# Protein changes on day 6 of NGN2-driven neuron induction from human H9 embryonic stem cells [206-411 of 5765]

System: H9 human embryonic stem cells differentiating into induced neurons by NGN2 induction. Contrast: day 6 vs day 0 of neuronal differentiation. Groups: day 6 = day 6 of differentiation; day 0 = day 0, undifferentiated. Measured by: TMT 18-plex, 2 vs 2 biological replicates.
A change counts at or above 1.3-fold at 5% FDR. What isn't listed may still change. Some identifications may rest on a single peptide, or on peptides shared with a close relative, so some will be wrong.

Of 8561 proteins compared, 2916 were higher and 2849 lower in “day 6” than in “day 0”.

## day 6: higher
* ELAVL4 – ELAV-like protein 4 | 11x
* NDRG1 – Protein NDRG1 | 11x
* MYL4 – Myosin light chain 4 | 11x
* HRC – Sarcoplasmic reticulum histidine-rich calcium-binding protein | 11x
* NR2F1 – COUP transcription factor 1 | 11x
* THBS3 – Thrombospondin-3 | 11x
* EXD3 – Exonuclease mut-7 homolog | 11x
* FSD1L – FSD1-like protein | 11x
* BMP1 – Bone morphogenetic protein 1 | 11x
* SHD – SH2 domain-containing adapter protein D | 10x
* GATM – Glycine amidinotransferase, mitochondrial | 10x
* DACH1 – Dachshund homolog 1 | 10x
* CHRD – Chordin | 10x
* PRKCE – Protein kinase C epsilon type | 10x
* DBN1 – Drebrin | 10x
* TP53I11 – Tumor protein p53-inducible protein 11 | 10x
* GALNT9 – Polypeptide N-acetylgalactosaminyltransferase 9 | 10x
* DNM1 – Dynamin-1 | 10x
* FIGNL2 – Fidgetin-like protein 2 | 10x
* SPTBN2 – Spectrin beta chain, non-erythrocytic 2 | 10x
* LCOR – Isoform of Q96JN0, Ligand-dependent corepressor | 10x
* HOMER3 – Homer protein homolog 3 | 10x
* RAB26 – Ras-related protein Rab-26 | 10x
* RFTN2 – Raftlin-2 | 9.9x
* BDNF – Neurotrophic factor BDNF precursor form | 9.9x
* LIMA1 – LIM domain and actin-binding protein 1 | 9.8x
* PCBP4 – Poly(rC)-binding protein 4 | 9.8x
* ALDOB – Fructose-bisphosphate aldolase B | 9.8x
* MYO18A – Unconventional myosin-XVIIIa | 9.8x
* GALNT5 – Polypeptide N-acetylgalactosaminyltransferase 5 | 9.8x
* KCNB2 – Potassium voltage-gated channel subfamily B member 2 | 9.8x
* PHYHIPL – Phytanoyl-CoA hydroxylase-interacting protein-like | 9.6x
* IGFBPL1 – Insulin-like growth factor-binding protein-like 1 | 9.6x
* ACTN3 – Alpha-actinin-3 | 9.6x
* CPE – Carboxypeptidase E | 9.6x
* SLC36A1 – Proton-coupled amino acid transporter 1 | 9.5x
* CD99 – CD99 antigen | 9.5x
* RBP1 – Retinol-binding protein 1 | 9.4x
* MPP3 – MAGUK p55 subfamily member 3 | 9.4x
* SLITRK1 – SLIT and NTRK-like protein 1 | 9.3x
* NRP1 – Neuropilin-1 | 9.3x
* NEUROD4 – Neurogenic differentiation factor 4 | 9.3x
* CDH10 – Cadherin-10 | 9.3x
* SOX5 – Transcription factor SOX-5 | 9.2x
* ATP6V1G2 – V-type proton ATPase subunit G 2 | 9.1x
* KCTD12 – BTB/POZ domain-containing protein KCTD12 | 9.1x
* KCNQ2 – Potassium voltage-gated channel subfamily KQT member 2 | 9.1x
* MYO7A – Unconventional myosin-VIIa | 9x
* NEUROG2 – Neurogenin-2 | 8.9x
* EYA2 – Protein phosphatase EYA2 | 8.8x
* BRSK1 – Serine/threonine-protein kinase BRSK1 | 8.8x
* KCNIP4 – Kv channel-interacting protein 4 | 8.7x
* SDK2 – Protein sidekick-2 | 8.7x
* SLC44A5 – Choline transporter-like protein 5 | 8.7x
* SLC8A2 – Sodium/calcium exchanger 2 | 8.5x
* CNTN1 – Contactin-1 | 8.5x
* CD99L2 – CD99 antigen-like protein 2 | 8.4x
* NID2 – Nidogen-2 | 8.4x
* CPLX1 – Complexin-1 | 8.4x
* TRPM4 – Transient receptor potential cation channel subfamily M member 4 | 8.4x
* POLR3GL – DNA-directed RNA polymerase III subunit RPC7-like | 8.3x
* ARHGEF17 – Rho guanine nucleotide exchange factor 17 | 8.2x
* SCRN3 – Secernin-3 | 8.2x
* TRAF3 – TNF receptor-associated factor 3 | 8.2x
* SHANK3 – SH3 and multiple ankyrin repeat domains protein 3 | 8.1x
* CES2 – Cocaine esterase | 8.1x
* CPLX2 – Complexin-2 | 8.1x
* LRRC24 – Leucine-rich repeat-containing protein 24 | 8.1x
* NGFR – Tumor necrosis factor receptor superfamily member 16 | 8.1x
* PLXNA2 – Plexin-A2 | 8x
* LYST – Lysosomal-trafficking regulator | 7.9x
* NIPSNAP3B – Protein NipSnap homolog 3B | 7.9x
* HSPA4L – Heat shock 70 kDa protein 4L | 7.9x
* SETBP1 – SET-binding protein | 7.8x
* CADM2 – Cell adhesion molecule 2 | 7.8x
* MXRA7 – Matrix-remodeling-associated protein 7 | 7.8x
* RTN4RL2 – Reticulon-4 receptor-like 2 | 7.8x
* IQSEC3 – IQ motif and SEC7 domain-containing protein 3 | 7.7x
* NEFM – Neurofilament medium polypeptide | 7.7x
* DPYSL5 – Dihydropyrimidinase-related protein 5 | 7.7x
* SDSL – Serine dehydratase-like | 7.7x
* DCHS1 – Protocadherin-16 | 7.7x
* ABAT – 4-aminobutyrate aminotransferase, mitochondrial | 7.7x
* CMTM7 – CKLF-like MARVEL transmembrane domain-containing protein 7 | 7.7x
* PURA – Transcriptional activator protein Pur-alpha | 7.7x
* SLC1A4 – Neutral amino acid transporter A | 7.6x
* GNAZ – Guanine nucleotide-binding protein G(z) subunit alpha | 7.6x
* CCNY – Cyclin-Y | 7.6x
* ARSD – Arylsulfatase D | 7.6x
* SLC44A2 – Choline transporter-like protein 2 | 7.6x
* TRADD – Tumor necrosis factor receptor type 1-associated DEATH domain protein | 7.5x
* MRC2 – C-type mannose receptor 2 | 7.5x
* ITGA9 – Integrin alpha-9 | 7.4x
* TPPP – Tubulin polymerization-promoting protein | 7.4x
* CORO2B – Coronin-2B | 7.4x
* CCDC92 – Coiled-coil domain-containing protein 92 | 7.4x
* MFAP4 – Microfibril-associated glycoprotein 4 | 7.4x
* PALM – Paralemmin-1 | 7.3x
* KHDRBS2 – KH domain-containing, RNA-binding, signal transduction-associated protein 2 | 7.2x
* SDK1 – Protein sidekick-1 | 7.2x
* CYP7B1 – Cytochrome P450 7B1 | 7.2x
* VASH1 – Tubulinyl-Tyr carboxypeptidase 1 | 7.2x
* ANKRD44 – Serine/threonine-protein phosphatase 6 regulatory ankyrin repeat subunit B | 7.2x

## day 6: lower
* FHIP1A – FHF complex subunit HOOK-interacting protein 1A | 11x
* F11R – Junctional adhesion molecule A | 11x
* PCSK9 – Proprotein convertase subtilisin/kexin type 9 | 11x
* PCDH1 – Protocadherin-1 | 11x
* PSMB8 – Proteasome subunit beta type-8 | 11x
* ADGRB1 – Adhesion G protein-coupled receptor B1 | 11x
* PAWR – PRKC apoptosis WT1 regulator protein | 11x
* SLC2A3 – Solute carrier family 2, facilitated glucose transporter member 3 | 11x
* TAP2 – Antigen peptide transporter 2 | 11x
* EPS8L1 – Epidermal growth factor receptor kinase substrate 8-like protein 1 | 10x
* PLXDC2 – Plexin domain-containing protein 2 | 10x
* STEAP3 – Metalloreductase STEAP3 | 10x
* LRRC8E – Volume-regulated anion channel subunit LRRC8E | 10x
* SORL1 – Sortilin-related receptor | 10x
* LRATD2 – Protein LRATD2 | 10x
* L1RE1 – LINE-1 retrotransposable element ORF1 protein | 10x
* TAPBP – Tapasin | 10x
* QPCT – Glutaminyl-peptide cyclotransferase | 9.8x
* ZNF358 – Zinc finger protein 358 | 9.7x
* SNTB1 – Beta-1-syntrophin | 9.6x
* PTPRZ1 – Receptor-type tyrosine-protein phosphatase zeta | 9.5x
* POLR3G – DNA-directed RNA polymerase III subunit RPC7 | 9.5x
* ADCY2 – Adenylate cyclase type 2 | 9.5x
* ITPR3 – Inositol 1,4,5-trisphosphate-gated calcium channel ITPR3 | 9.4x
* AK4 – Adenylate kinase 4, mitochondrial | 9.2x
* PTGIS – Prostacyclin synthase | 9.2x
* CDC42BPG – Serine/threonine-protein kinase MRCK gamma | 9.2x
* RBM47 – RNA-binding protein 47 | 9x
* CCND1 – G1/S-specific cyclin-D1 | 9x
* COA6 – Cytochrome c oxidase assembly factor 6 homolog | 9x
* HTATIP2 – Protein HTATIP2 | 9x
* CXADR – Coxsackievirus and adenovirus receptor | 8.9x
* NLRP2 – NACHT, LRR and PYD domains-containing protein 2 | 8.7x
* SLC19A2 – Thiamine transporter 1 | 8.7x
* PROCR – Endothelial protein C receptor | 8.7x
* LEFTY2 – Left-right determination factor 2 | 8.6x
* LCP1 – Plastin-2 | 8.6x
* GJA1 – Gap junction alpha-1 protein | 8.6x
* FGF2 – Fibroblast growth factor 2 | 8.5x
* TOP2A – DNA topoisomerase 2-alpha | 8.5x
* GRHL2 – Grainyhead-like protein 2 homolog | 8.5x
* ISG15 – Ubiquitin-like protein ISG15 | 8.3x
* ALPL – Alkaline phosphatase, tissue-nonspecific isozyme | 8.2x
* ARFGEF3 – Brefeldin A-inhibited guanine nucleotide-exchange protein 3 | 8.2x
* GSDMD – Gasdermin-D | 8.1x
* CDCA7L – Cell division cycle-associated 7-like protein | 8.1x
* GFPT2 – Glutamine--fructose-6-phosphate aminotransferase [isomerizing] 2 | 8.1x
* GAL3ST3 – Galactose-3-O-sulfotransferase 3 | 8x
* JPH1 – Junctophilin-1 | 7.9x
* EIF2AK2 – Interferon-induced, double-stranded RNA-activated protein kinase | 7.9x
* CD109 – CD109 antigen | 7.8x
* SLC39A14 – Metal cation symporter ZIP14 | 7.8x
* ARHGAP23 – Rho GTPase-activating protein 23 | 7.7x
* PDZD4 – PDZ domain-containing protein 4 | 7.7x
* TAGLN – Transgelin | 7.7x
* AFAP1L2 – Actin filament-associated protein 1-like 2 | 7.6x
* HMGCS1 – Hydroxymethylglutaryl-CoA synthase, cytoplasmic | 7.6x
* AGMAT – Guanidino acid hydrolase, mitochondrial | 7.6x
* KDF1 – Keratinocyte differentiation factor 1 | 7.5x
* YEATS4 – YEATS domain-containing protein 4 | 7.5x
* CAV1 – Caveolin-1 | 7.4x
* TNFAIP2 – Tumor necrosis factor alpha-induced protein 2 | 7.4x
* HLA-C – HLA class I histocompatibility antigen, C alpha chain | 7.2x
* CYB561 – Transmembrane ascorbate-dependent reductase CYB561 | 7.2x
* DGKK – Diacylglycerol kinase kappa | 7.2x
* ARFIP1 – Arfaptin-1 | 7.2x
* MGST1 – Microsomal glutathione S-transferase 1 | 7.2x
* FADS3 – Fatty acid desaturase 3 | 7.1x
* FGFBP3 – Fibroblast growth factor-binding protein 3 | 7.1x
* ALCAM – CD166 antigen | 7.1x
* GPATCH4 – G patch domain-containing protein 4 | 7.1x
* MAPK6 – Mitogen-activated protein kinase 6 | 7.1x
* TRIM22 – E3 ubiquitin-protein ligase TRIM22 | 7.1x
* VLDLR – Very low-density lipoprotein receptor | 7x
* CASP8 – Caspase-8 | 7x
* CDC34 – Ubiquitin-conjugating enzyme E2 R1 | 7x
* ANXA3 – Annexin A3 | 7x
* FAM83D – Protein FAM83D | 7x
* AIFM2 – Ferroptosis suppressor protein 1 | 6.9x
* ALKBH1 – Nucleic acid dioxygenase ALKBH1 | 6.9x
* UPP1 – Uridine phosphorylase 1 | 6.9x
* ZNF483 – Zinc finger protein 483 | 6.9x
* CBS – Cystathionine beta-synthase | 6.8x
* PDE5A – cGMP-specific 3',5'-cyclic phosphodiesterase | 6.8x
* CCDC61 – Centrosomal protein CCDC61 | 6.8x
* PLAAT3 – Phospholipase A and acyltransferase 3 | 6.8x
* IFITM3 – Interferon-induced transmembrane protein 3 | 6.8x
* HMOX1 – Heme oxygenase 1 | 6.7x
* THBS1 – Thrombospondin-1 | 6.7x
* NLGN4X – Neuroligin-4, X-linked | 6.7x
* CNN1 – Calponin-1 | 6.7x
* S100A4 – Protein S100-A4 | 6.7x
* SOCS1 – Suppressor of cytokine signaling 1 | 6.7x
* NOLC1 – Nucleolar and coiled-body phosphoprotein 1 | 6.7x
* PLEKHG4B – Pleckstrin homology domain-containing family G member 4B | 6.6x
* NFAT5 – Nuclear factor of activated T-cells 5 | 6.6x
* TRIP6 – Thyroid receptor-interacting protein 6 | 6.5x
* JARID2 – Protein Jumonji | 6.5x
* NIBAN1 – Protein Niban 1 | 6.5x
* IFRD2 – Interferon-related developmental regulator 2 | 6.4x
* NLGN3 – Neuroligin-3 | 6.4x
* NHERF2 – Na(+)/H(+) exchange regulatory cofactor NHE-RF2 | 6.3x
* SLC6A15 – Sodium-dependent neutral amino acid transporter B(0)AT2 | 6.3x